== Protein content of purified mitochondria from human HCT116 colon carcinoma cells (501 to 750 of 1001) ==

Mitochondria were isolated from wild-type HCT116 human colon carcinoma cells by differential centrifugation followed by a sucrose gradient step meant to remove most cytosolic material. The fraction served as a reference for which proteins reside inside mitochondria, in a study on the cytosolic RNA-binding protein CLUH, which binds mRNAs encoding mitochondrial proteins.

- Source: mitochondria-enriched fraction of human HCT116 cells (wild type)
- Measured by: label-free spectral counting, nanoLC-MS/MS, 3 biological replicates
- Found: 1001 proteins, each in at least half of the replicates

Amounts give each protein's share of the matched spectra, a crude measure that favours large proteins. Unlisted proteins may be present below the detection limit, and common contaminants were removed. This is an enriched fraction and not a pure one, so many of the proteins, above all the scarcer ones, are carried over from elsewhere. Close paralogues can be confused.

Superoxide dismutase [Mn], mitochondrial (SOD2): 0.032%, annotated in: mitochondrion; Mitotic interactor and substrate of PLK1 (MISP): 0.032%, annotated in: cell junction and focal adhesion; Spectrin beta chain, non-erythrocytic 1 (SPTBN1): 0.032%, annotated in: cytoplasm and cytoskeleton; Ras-related protein Rab-10 (RAB10): 0.032%, annotated in: cytoplasmic vesicle membrane and Golgi; Adipocyte plasma membrane-associated protein (APMAP): 0.032%, annotated in: membrane; FAD-linked sulfhydryl oxidase ALR (GFER): 0.031%, annotated in: mitochondrion and cytoplasm; Uracil-DNA glycosylase (UNG): 0.031%, annotated in: mitochondrion and nucleus; High mobility group protein B2 (HMGB2): 0.031%, annotated in: nucleus and chromosome; High mobility group protein HMGI-C (HMGA2): 0.031%, annotated in: nucleus; Proliferation marker protein Ki-67 (MKI67): 0.031%, annotated in: chromosome and nucleus; m-AAA protease-interacting protein 1, mitochondrial (MAIP1): 0.031%, annotated in: mitochondrion; Large ribosomal subunit protein mL43 (MRPL43): 0.031%, annotated in: mitochondrion; Serine hydrolase BPHL (BPHL): 0.031%, annotated in: mitochondrion; Dihydroorotate dehydrogenase (quinone), mitochondrial (DHODH): 0.031%, annotated in: mitochondrion; 5-cytosine rRNA methyltransferase NSUN4 (NSUN4): 0.031%, annotated in: mitochondrion.
Mitochondrial import inner membrane translocase subunit Tim29 (TIMM29): 0.03%, annotated in: mitochondrion; Malectin (MLEC): 0.03%, annotated in: endoplasmic reticulum; Putative GTP-binding protein 6 (GTPBP6): 0.03%; Protein LYRIC (MTDH): 0.03%, annotated in: endoplasmic reticulum and nucleus; Triosephosphate isomerase (TPI1): 0.029%, annotated in: cytoplasm; Sepiapterin reductase (SPR): 0.029%, annotated in: cytoplasm; Small ribosomal subunit protein uS17m (MRPS17): 0.029%, annotated in: mitochondrion; Large ribosomal subunit protein uL5 (RPL11): 0.029%, annotated in: nucleus and nucleolus; Large ribosomal subunit protein bL21m (MRPL21): 0.029%, annotated in: mitochondrion; Mitochondrial fission regulator 1-like (MTFR1L): 0.029%, annotated in: mitochondrion; Large ribosomal subunit protein mL41 (MRPL41): 0.029%, annotated in: mitochondrion; Elongation factor 1-delta (EEF1D): 0.029%, annotated in: nucleus; Hydroxyacylglutathione hydrolase, mitochondrial (HAGH): 0.029%, annotated in: mitochondrion and cytoplasm; Complex III assembly factor LYRM7 (LYRM7): 0.029%, annotated in: mitochondrion; PDZ and LIM domain protein 7 (PDLIM7): 0.029%, annotated in: cytoplasm and cytoskeleton.
Twinkle mtDNA helicase (TWNK): 0.028%, annotated in: mitochondrion; Septin-11 (SEPTIN11): 0.028%, annotated in: cytoplasm and cytoskeleton; Large ribosomal subunit protein mL49 (MRPL49): 0.028%, annotated in: mitochondrion; Large ribosomal subunit protein uL29 (RPL35): 0.028%, annotated in: cytoplasm; Protein RCC2 (RCC2): 0.028%, annotated in: nucleus and nucleolus; Caveolae-associated protein 1 (CAVIN1): 0.028%, annotated in: membrane and caveola; Putative monooxygenase p33MONOX (KIAA1191): 0.028%, seen in 2 of 3, annotated in: cytoplasm; Heat shock protein HSP 90-alpha (HSP90AA1): 0.028%, annotated in: nucleus and cytoplasm; Calcium uptake protein 2, mitochondrial (MICU2): 0.028%, annotated in: mitochondrion; Heterogeneous nuclear ribonucleoprotein A1 (HNRNPA1): 0.028%, annotated in: nucleus and cytoplasm; Large ribosomal subunit protein uL18 (RPL5): 0.028%, annotated in: cytoplasm and nucleus; Serpin H1 (SERPINH1): 0.028%, annotated in: endoplasmic reticulum; Superoxide dismutase [Cu-Zn] (SOD1): 0.028%, seen in 2 of 3, annotated in: cytoplasm and nucleus; Ganglioside-induced differentiation-associated protein 1 (GDAP1): 0.028%, annotated in: mitochondrion and cytoplasm; Large ribosomal subunit protein mL48 (MRPL48): 0.028%, annotated in: mitochondrion.
Mitochondrial Rho GTPase 2 (RHOT2): 0.027%, annotated in: mitochondrion; Alpha-actinin-1 (ACTN1): 0.027%, seen in 2 of 3, annotated in: cytoplasm and cytoskeleton; E3 ubiquitin-protein ligase MARCHF5 (MARCHF5): 0.027%, annotated in: mitochondrion and endoplasmic reticulum; A-kinase anchor protein 1, mitochondrial (AKAP1): 0.027%, annotated in: mitochondrion; Protein FAM136A (FAM136A): 0.027%; NADH dehydrogenase [ubiquinone] 1 alpha subcomplex assembly factor 3 (NDUFAF3): 0.027%, annotated in: nucleus and mitochondrion; von Willebrand factor A domain-containing protein 8 (VWA8): 0.027%, annotated in: mitochondrion and peroxisome; Small ribosomal subunit protein mS27 (MRPS27): 0.027%, annotated in: cytoplasm and mitochondrion; D-glutamate cyclase, mitochondrial (DGLUCY): 0.027%, annotated in: mitochondrion; Thymidylate kinase (DTYMK): 0.026%; ATP synthase F(1) complex subunit delta, mitochondrial (ATP5F1D): 0.026%, annotated in: mitochondrion; Armadillo repeat-containing X-linked protein 3 (ARMCX3): 0.026%, annotated in: mitochondrion and cytoplasm; Electron transfer flavoprotein-ubiquinone oxidoreductase, mitochondrial (ETFDH): 0.026%, annotated in: mitochondrion; Acyl-coenzyme A thioesterase 13 (ACOT13): 0.026%, annotated in: cytoplasm and cytosol; Metaxin-2 (MTX2): 0.026%, annotated in: mitochondrion.
FAST kinase domain-containing protein 5, mitochondrial (FASTKD5): 0.026%, annotated in: mitochondrion; Cofilin-1 (CFL1): 0.026%, annotated in: nucleus and cytoplasm; Heat shock 70 kDa protein 1A (HSPA1A): 0.026%, annotated in: cytoplasm and nucleus; Inner nuclear membrane protein Man1 (LEMD3): 0.026%, annotated in: nucleus; Neutral amino acid transporter B(0) (SLC1A5): 0.025%, annotated in: cell membrane and melanosome; Integrin beta-4 (ITGB4): 0.025%, annotated in: cell membrane and cell junction; Large ribosomal subunit protein eL32 (RPL32): 0.025%, annotated in: cytoplasm; Myosin regulatory light chain 12A (MYL12A): 0.025%; Threonine synthase-like 1 (THNSL1): 0.025%; Ras-related protein Rab-5A (RAB5A): 0.025%, annotated in: cell membrane and early endosome membrane; 3-oxoacyl-[acyl-carrier-protein] synthase, mitochondrial (OXSM): 0.025%, annotated in: mitochondrion; HCLS1-associated protein X-1 (HAX1): 0.025%, annotated in: mitochondrion and endoplasmic reticulum; Clathrin heavy chain 1 (CLTC): 0.024%, annotated in: cytoplasmic vesicle membrane and membrane; Drebrin (DBN1): 0.024%, annotated in: cytoplasm and cell projection; Actin, cytoplasmic 2 (ACTG1): 0.024%, annotated in: cytoplasm and cytoskeleton.
Myeloid leukemia factor 2 (MLF2): 0.024%, annotated in: cytoplasm and nucleus; Large ribosomal subunit protein uL23 (RPL23A): 0.024%, seen in 2 of 3, annotated in: cytoplasm and nucleus; 5-taurinomethyluridine-[tRNA] synthase subunit MTO1, mitochondrial (MTO1): 0.024%, annotated in: mitochondrion; Phosphatidylglycerophosphatase and protein-tyrosine phosphatase 1 (PTPMT1): 0.024%, annotated in: mitochondrion; ATP synthase mitochondrial F1 complex assembly factor 1 (ATPAF1): 0.023%, annotated in: mitochondrion; Catenin beta-1 (CTNNB1): 0.023%, annotated in: cytoplasm and nucleus; Translational activator of cytochrome c oxidase 1 (TACO1): 0.023%, annotated in: mitochondrion; Dihydropteridine reductase (QDPR): 0.023%; Elongation factor 1-gamma (EEF1G): 0.023%; Cathepsin Z (CTSZ): 0.023%, annotated in: lysosome; Enoyl-[acyl-carrier-protein] reductase, mitochondrial (MECR): 0.023%, annotated in: mitochondrion and cytoplasm; Mitochondrial fission factor (MFF): 0.023%, annotated in: mitochondrion and peroxisome; Ras-related protein Rab-7a (RAB7A): 0.023%, annotated in: cytoplasmic vesicle and phagosome membrane; Membrane-associated progesterone receptor component 1 (PGRMC1): 0.023%, annotated in: microsome membrane and smooth endoplasmic reticulum membrane; 5-formyltetrahydrofolate cyclo-ligase (MTHFS): 0.023%, annotated in: cytoplasm.
Adenosine 5'-monophosphoramidase HINT2 (HINT2): 0.022%, annotated in: mitochondrion; Mitochondrial import receptor subunit TOM20 homolog (TOMM20): 0.022%, annotated in: mitochondrion; Mitochondrial import receptor subunit TOM5 homolog (TOMM5): 0.022%, annotated in: mitochondrion; Mitochondrial fission process protein 1 (MTFP1): 0.022%, annotated in: mitochondrion; Mitochondrial thiamine pyrophosphate carrier (SLC25A19): 0.022%, annotated in: mitochondrion; Nucleophosmin (NPM1): 0.022%, annotated in: nucleus and nucleolus; Endoribonuclease YbeY (YBEY): 0.022%, annotated in: nucleus; Translocator protein (TSPO): 0.022%, annotated in: mitochondrion; PAT complex subunit CCDC47 (CCDC47): 0.022%, annotated in: endoplasmic reticulum and rough endoplasmic reticulum membrane; Claudin-7 (CLDN7): 0.022%, annotated in: cell membrane and basolateral cell membrane; Filamin-B (FLNB): 0.022%, annotated in: cytoplasm and cell cortex; Ribosome assembly protein METTL17, mitochondrial (METTL17): 0.022%, annotated in: mitochondrion; Iron-sulfur cluster assembly factor IBA57, mitochondrial (IBA57): 0.022%, annotated in: mitochondrion; Caldesmon (CALD1): 0.022%, seen in 2 of 3, annotated in: cytoplasm and cytoskeleton; Junctional adhesion molecule A (F11R): 0.022%, seen in 2 of 3, annotated in: cell junction and tight junction.
Elongation factor 2 (EEF2): 0.022%, annotated in: cytoplasm and nucleus; MICOS complex subunit MIC13 (MICOS13): 0.022%, annotated in: mitochondrion; NAD(P)H-hydrate epimerase (NAXE): 0.022%, annotated in: mitochondrion and secreted; Corrinoid adenosyltransferase MMAB (MMAB): 0.022%, annotated in: mitochondrion; Threonine--tRNA ligase, mitochondrial (TARS2): 0.022%, annotated in: mitochondrion; Delta(14)-sterol reductase LBR (LBR): 0.022%, annotated in: nucleus and endoplasmic reticulum; MICOS complex subunit MIC26 (APOO): 0.021%, annotated in: mitochondrion and secreted; Ras-related protein Rab-1B (RAB1B): 0.021%, annotated in: cytoplasm and membrane; Protein NCBP2AS2 (NCBP2AS2): 0.021%; Heterogeneous nuclear ribonucleoprotein A3 (HNRNPA3): 0.021%, annotated in: nucleus; Atypical kinase COQ8A, mitochondrial (COQ8A): 0.021%, annotated in: mitochondrion; Long-chain-fatty-acid--CoA ligase 4 (ACSL4): 0.021%, annotated in: mitochondrion and peroxisome; Presenilin-associated rhomboid-like protein, mitochondrial (PARL): 0.021%, annotated in: mitochondrion and nucleus; Catenin alpha-1 (CTNNA1): 0.021%, annotated in: cytoplasm and cytoskeleton; 3-ketoacyl-CoA thiolase, peroxisomal (ACAA1): 0.021%, annotated in: peroxisome.
Large ribosomal subunit protein uL11 (RPL12): 0.021%, annotated in: cytoplasm; Metaxin-3 (MTX3): 0.021%, annotated in: mitochondrion; Xaa-Pro aminopeptidase 3 (XPNPEP3): 0.021%, annotated in: mitochondrion and cytoplasm; Aflatoxin B1 aldehyde reductase member 2 (AKR7A2): 0.021%, annotated in: mitochondrion and Golgi; Armadillo repeat-containing protein 10 (ARMC10): 0.021%, annotated in: endoplasmic reticulum and mitochondrion; tRNA (guanine(37)-N(1))-methyltransferase (TRMT5): 0.021%, annotated in: mitochondrion and nucleus; Acyl-coenzyme A diphosphatase NUDT19 (NUDT19): 0.021%, annotated in: peroxisome; Armadillo repeat-containing protein 1 (ARMC1): 0.021%, annotated in: cytoplasm and mitochondrion; Oligoribonuclease, mitochondrial (REXO2): 0.021%, annotated in: mitochondrion and cytoplasm; X-ray repair cross-complementing protein 6 (XRCC6): 0.021%, annotated in: nucleus and chromosome; Transmembrane protein 256 (TMEM256): 0.021%, annotated in: membrane; Valine--tRNA ligase, mitochondrial (VARS2): 0.021%, seen in 2 of 3, annotated in: mitochondrion; Deoxyuridine 5'-triphosphate nucleotidohydrolase, mitochondrial (DUT): 0.021%, annotated in: nucleus and mitochondrion; GrpE protein homolog 2, mitochondrial (GRPEL2): 0.02%, annotated in: mitochondrion; Long-chain-fatty-acid--CoA ligase 5 (ACSL5): 0.02%, annotated in: mitochondrion and endoplasmic reticulum.
Ubiquinol-cytochrome c reductase complex assembly factor 4 (UQCC4): 0.02%, annotated in: mitochondrion; 2',3'-cyclic-nucleotide 3'-phosphodiesterase (CNP): 0.02%, annotated in: membrane and melanosome; Ras-related protein Rab-8A (RAB8A): 0.02%, annotated in: cell membrane and Golgi; Voltage-gated monoatomic cation channel TMEM109 (TMEM109): 0.02%, annotated in: nucleus and endoplasmic reticulum; Hypoxia up-regulated protein 1 (HYOU1): 0.019%, annotated in: endoplasmic reticulum; Peptidyl-tRNA hydrolase (PTRH1): 0.019%; Complex I assembly factor TMEM126B, mitochondrial (TMEM126B): 0.019%, annotated in: mitochondrion; Beta-2-microglobulin (B2M): 0.019%, annotated in: secreted and cell surface; Small ribosomal subunit protein uS17 (RPS11): 0.019%, annotated in: cytoplasm and nucleus; NFU1 iron-sulfur cluster scaffold homolog, mitochondrial (NFU1): 0.019%, annotated in: mitochondrion and cytoplasm; Alpha-enolase (ENO1): 0.019%, seen in 2 of 3, annotated in: cytoplasm and cell membrane; Small ribosomal subunit protein uS10m (MRPS10): 0.019%, annotated in: mitochondrion; Microsomal glutathione S-transferase 1 (MGST1): 0.019%, seen in 2 of 3, annotated in: endoplasmic reticulum and mitochondrion; Isocitrate dehydrogenase [NAD] subunit gamma, mitochondrial (IDH3G): 0.019%, annotated in: mitochondrion; Glutathione S-transferase 3, mitochondrial (MGST3): 0.019%, annotated in: mitochondrion.
Small ribosomal subunit protein bS18m (MRPS18C): 0.019%, annotated in: mitochondrion; Epithelial cell adhesion molecule (EPCAM): 0.018%, seen in 2 of 3, annotated in: lateral cell membrane and cell junction; ADP/ATP translocase 1 (SLC25A4): 0.018%, annotated in: mitochondrion and membrane; Protein FMC1 homolog (FMC1): 0.018%, annotated in: mitochondrion; NADH dehydrogenase [ubiquinone] 1 beta subcomplex subunit 5, mitochondrial (NDUFB5): 0.018%, annotated in: mitochondrion; NADH dehydrogenase [ubiquinone] 1 alpha subcomplex assembly factor 4 (NDUFAF4): 0.018%, annotated in: mitochondrion and membrane; Microtubule-associated protein 4 (MAP4): 0.018%, annotated in: cytoplasm and cytoskeleton; Signal peptidase complex subunit 2 (SPCS2): 0.018%, annotated in: endoplasmic reticulum; Reticulon-4 (RTN4): 0.018%, annotated in: endoplasmic reticulum and cell membrane; DnaJ homolog subfamily C member 15 (DNAJC15): 0.018%, annotated in: mitochondrion; Kinesin-like protein KIF23 (KIF23): 0.018%, seen in 2 of 3, annotated in: nucleus and cytoplasm; 5'-nucleotidase domain-containing protein 3 (NT5DC3): 0.018%; 2-oxoisovalerate dehydrogenase subunit alpha, mitochondrial (BCKDHA): 0.018%, annotated in: mitochondrion; Guanylate kinase (GUK1): 0.018%, annotated in: photoreceptor inner segment and cytoplasm; D-beta-hydroxybutyrate dehydrogenase, mitochondrial (BDH1): 0.018%, seen in 2 of 3, annotated in: mitochondrion.
D-2-hydroxyglutarate dehydrogenase, mitochondrial (D2HGDH): 0.017%, annotated in: mitochondrion; Isochorismatase domain-containing protein 2 (ISOC2): 0.017%, annotated in: cytoplasm and nucleus; NADH-cytochrome b5 reductase 3 (CYB5R3): 0.017%, annotated in: endoplasmic reticulum and mitochondrion; Pancreatic progenitor cell differentiation and proliferation factor (PPDPF): 0.017%; Catechol O-methyltransferase domain-containing protein 1 (COMTD1): 0.017%, annotated in: membrane; Mitochondrial import inner membrane translocase subunit TIM16 (PAM16): 0.017%, annotated in: mitochondrion; Probable ATP-dependent RNA helicase DDX5 (DDX5): 0.017%, seen in 2 of 3, annotated in: nucleus and nucleolus; FAST kinase domain-containing protein 2, mitochondrial (FASTKD2): 0.017%, annotated in: mitochondrion; Very-long-chain enoyl-CoA reductase (TECR): 0.017%, annotated in: endoplasmic reticulum; Importin-5 (IPO5): 0.017%, annotated in: cytoplasm and nucleus; Fatty acid synthase (FASN): 0.017%, annotated in: cytoplasm and melanosome; Large ribosomal subunit protein eL21 (RPL21): 0.016%, seen in 2 of 3, annotated in: cytoplasm and cytosol; Large ribosomal subunit protein uL1 (RPL10A): 0.016%, seen in 2 of 3, annotated in: cytoplasm; HIG1 domain family member 2A, mitochondrial (HIGD2A): 0.016%, annotated in: mitochondrion; Mitofusin-2 (MFN2): 0.016%, annotated in: mitochondrion.
Mitochondrial tRNA methylthiotransferase CDK5RAP1 (CDK5RAP1): 0.016%, annotated in: mitochondrion; Large ribosomal subunit protein uL16 (RPL10): 0.016%, annotated in: cytoplasm; Heterogeneous nuclear ribonucleoprotein U (HNRNPU): 0.016%, annotated in: nucleus and chromosome; Methylglutaconyl-CoA hydratase, mitochondrial (AUH): 0.016%, annotated in: mitochondrion; Guanine nucleotide-binding protein G(I)/G(S)/G(T) subunit beta-2 (GNB2): 0.016%, annotated in: cytoplasm and perinuclear region; Large ribosomal subunit protein eL31 (RPL31): 0.016%, annotated in: cytoplasm; Mitochondrial fission regulator 1 (MTFR1): 0.016%, annotated in: mitochondrion; Probable cysteine--tRNA ligase, mitochondrial (CARS2): 0.016%, seen in 2 of 3, annotated in: mitochondrion; Fatty acid CoA ligase Acsl3 (ACSL3): 0.016%, annotated in: mitochondrion and peroxisome; NAD-dependent protein deacylase sirtuin-5, mitochondrial (SIRT5): 0.016%, annotated in: mitochondrion and cytoplasm; UPF0598 protein C8orf82 (C8orf82): 0.016%; Coronin-1C (CORO1C): 0.016%, annotated in: cell membrane and cell projection; Ubiquinone biosynthesis O-methyltransferase, mitochondrial (COQ3): 0.016%, annotated in: mitochondrion; B-cell receptor-associated protein 31 (BCAP31): 0.016%, annotated in: endoplasmic reticulum; Protein transport protein Sec61 subunit alpha isoform 1 (SEC61A1): 0.016%, annotated in: endoplasmic reticulum.
Tyrosine-protein phosphatase non-receptor type 1 (PTPN1): 0.016%, annotated in: endoplasmic reticulum; Sorting nexin-33 (SNX33): 0.016%, annotated in: cytoplasm and cytosol; SERPINE1 mRNA-binding protein 1 (SERBP1): 0.016%, annotated in: cytoplasm and nucleus; Large ribosomal subunit protein bL33m (MRPL33): 0.016%, annotated in: mitochondrion; Succinate-semialdehyde dehydrogenase, mitochondrial (ALDH5A1): 0.016%, annotated in: mitochondrion; Sodium-coupled neutral amino acid symporter 2 (SLC38A2): 0.015%, annotated in: cell membrane; (3R)-3-hydroxyacyl-CoA dehydrogenase (HSD17B8): 0.015%, annotated in: mitochondrion; UBX domain-containing protein 4 (UBXN4): 0.015%, annotated in: endoplasmic reticulum and nucleus; Signal recognition particle receptor subunit beta (SRPRB): 0.015%, annotated in: endoplasmic reticulum; Protein transport protein Sec61 subunit gamma (SEC61G): 0.015%, annotated in: endoplasmic reticulum; Citramalyl-CoA lyase, mitochondrial (CLYBL): 0.015%, annotated in: mitochondrion; Glutamyl-tRNA(Gln) amidotransferase subunit B, mitochondrial (GATB): 0.015%, annotated in: mitochondrion; Lysosomal alpha-glucosidase (GAA): 0.015%, seen in 2 of 3, annotated in: lysosome; Spectrin alpha chain, non-erythrocytic 1 (SPTAN1): 0.015%, seen in 2 of 3, annotated in: cytoplasm and cytoskeleton; Transforming protein RhoA (RHOA): 0.015%, seen in 2 of 3, annotated in: cell membrane and cytoplasm.
TraB domain-containing protein (TRABD): 0.015%; Transmembrane emp24 domain-containing protein 9 (TMED9): 0.015%, annotated in: endoplasmic reticulum and Golgi; Ubiquinol-cytochrome-c reductase complex assembly factor 3 (UQCC3): 0.015%, annotated in: mitochondrion; Nuclear pore complex protein Nup93 (NUP93): 0.015%, annotated in: nucleus and nuclear pore complex; Transferrin receptor protein 1 (TFRC): 0.015%, annotated in: cell membrane and melanosome; Actin-related protein 3 (ACTR3): 0.015%, annotated in: cytoplasm and cytoskeleton; Mesencephalic astrocyte-derived neurotrophic factor (MANF): 0.015%, seen in 2 of 3, annotated in: secreted and endoplasmic reticulum; Ras-related protein Rab-13 (RAB13): 0.015%, seen in 2 of 3, annotated in: cell membrane and cytoplasmic vesicle membrane; Centromere protein V (CENPV): 0.015%, annotated in: chromosome and centromere; Puromycin-sensitive aminopeptidase (NPEPPS): 0.014%, annotated in: cytoplasm and cytosol; Transmembrane emp24 domain-containing protein 10 (TMED10): 0.014%, annotated in: endoplasmic reticulum and Golgi; Glutaryl-CoA dehydrogenase, mitochondrial (GCDH): 0.014%, annotated in: mitochondrion; Parkinson disease protein 7 (PARK7): 0.014%, annotated in: cell membrane and cytoplasm; Caspase recruitment domain-containing protein 19 (CARD19): 0.014%, annotated in: nucleus and endoplasmic reticulum; Rac GTPase-activating protein 1 (RACGAP1): 0.014%, seen in 2 of 3, annotated in: nucleus and cytoplasm.
Phenylalanine--tRNA ligase, mitochondrial (FARS2): 0.014%, annotated in: mitochondrion; Methionine--tRNA ligase, mitochondrial (MARS2): 0.014%, seen in 2 of 3, annotated in: mitochondrion; Pseudouridylate synthase RPUSD4, mitochondrial (RPUSD4): 0.014%, seen in 2 of 3, annotated in: mitochondrion and nucleus; Probable ATP-dependent RNA helicase DDX17 (DDX17): 0.014%, annotated in: nucleus and nucleolus; Large ribosomal subunit protein uL30 (RPL7): 0.014%, seen in 2 of 3, annotated in: cytoplasm; Methionyl-tRNA formyltransferase, mitochondrial (MTFMT): 0.014%, annotated in: mitochondrion; Protein-L-isoaspartate(D-aspartate) O-methyltransferase (PCMT1): 0.013%, annotated in: cytoplasm and cytosol; Protein canopy homolog 2 (CNPY2): 0.013%, annotated in: endoplasmic reticulum; Oxaloacetate tautomerase FAHD1, mitochondrial (FAHD1): 0.013%, annotated in: mitochondrion and cytoplasm; Ras-related protein Rab-21 (RAB21): 0.013%, seen in 2 of 3, annotated in: endoplasmic reticulum and Golgi; Small ribosomal subunit protein eS8 (RPS8): 0.013%, seen in 2 of 3, annotated in: cytoplasm and membrane; Protein PET100 homolog, mitochondrial (PET100): 0.013%, seen in 2 of 3, annotated in: membrane and mitochondrion; Complex I intermediate-associated protein 30, mitochondrial (NDUFAF1): 0.013%, annotated in: mitochondrion; FACT complex subunit SPT16 (SUPT16H): 0.013%, seen in 2 of 3, annotated in: nucleus and chromosome; Lipolysis-stimulated lipoprotein receptor (LSR): 0.013%, annotated in: cell membrane and cell junction.
L-lactate dehydrogenase B chain (LDHB): 0.013%, seen in 2 of 3, annotated in: cytoplasm and mitochondrion; LYR motif-containing protein 4 (LYRM4): 0.013%, seen in 2 of 3, annotated in: mitochondrion and nucleus; NAD kinase 2, mitochondrial (NADK2): 0.013%, annotated in: mitochondrion; Translation initiation factor IF-2, mitochondrial (MTIF2): 0.013%, annotated in: mitochondrion; NF-X1-type zinc finger protein NFXL1 (NFXL1): 0.013%, annotated in: membrane; Coiled-coil-helix-coiled-coil-helix domain-containing protein 10, mitochondrial (CHCHD10): 0.013%, annotated in: mitochondrion; Heme oxygenase 2 (HMOX2): 0.013%, annotated in: microsome membrane and endoplasmic reticulum; Transcription intermediary factor 1-beta (TRIM28): 0.013%, annotated in: nucleus; Heterogeneous nuclear ribonucleoproteins C1/C2 (HNRNPC): 0.012%, annotated in: nucleus; Pyridoxine-5'-phosphate oxidase (PNPO): 0.012%.